**Rattus norvegicus Zbtb7a, Zinc finger and BTB domain-containing protein 7A**

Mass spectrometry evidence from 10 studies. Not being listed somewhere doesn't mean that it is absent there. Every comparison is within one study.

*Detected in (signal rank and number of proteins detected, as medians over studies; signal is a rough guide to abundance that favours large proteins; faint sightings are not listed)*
spleen; rank 1600 of 2600 (1 study)
NR8383 cells; rank 2800 of 6000 (1 study)
cerebellum molecular layer; rank 2700 of 5100 (1 study)
bone marrow mesenchymal stromal cells; rank 3600 of 7300 (1 study)
submandibular gland; rank 3000 of 4700 (1 study)
INS-1E cells; rank 4600 of 10000 (1 study)
frontal cortex; rank 3900 of 6700 (1 study)
kidney; rank 4800 of 7600 (2 studies, 4400 to 5200)

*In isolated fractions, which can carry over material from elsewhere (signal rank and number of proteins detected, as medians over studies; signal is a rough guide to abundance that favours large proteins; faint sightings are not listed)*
INS-1E cells, membranes; rank 2300 of 9300 (1 study)

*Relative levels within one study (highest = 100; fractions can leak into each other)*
fractions of INS-1E cells: membranes 100, whole 34, nucleus 26, cytoplasm 8

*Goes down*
thapsigargin 200 nM (24 h) vs untreated — rat INS-1E insulinoma cells — 1.4× (n=2)

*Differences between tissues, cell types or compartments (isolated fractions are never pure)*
cytoplasm vs total lysate — Rattus norvegicus INS-1E cells — 5.7× lower (n=3)
membrane fraction vs total lysate — Rattus norvegicus INS-1E cells — 2.4× higher (n=3)